**Dentin matrix acidic phosphoprotein 1 (Dmp1), Mus musculus**

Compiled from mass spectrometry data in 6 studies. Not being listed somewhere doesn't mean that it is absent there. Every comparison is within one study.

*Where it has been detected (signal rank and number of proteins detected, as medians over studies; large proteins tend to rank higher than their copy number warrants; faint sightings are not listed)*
- urine — rank 350 of 610 (2 studies, 260 to 440)
- blood plasma — rank 980 of 2400 (1 study)
- cerebrospinal fluid — rank 1000 of 1900 (2 studies, 880 to 1200)

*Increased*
- microgravity vs artificial 1 g, both during spaceflight — femoral diaphysis of C57BL/6J mice flown on the International Space Station — 5x (n=5)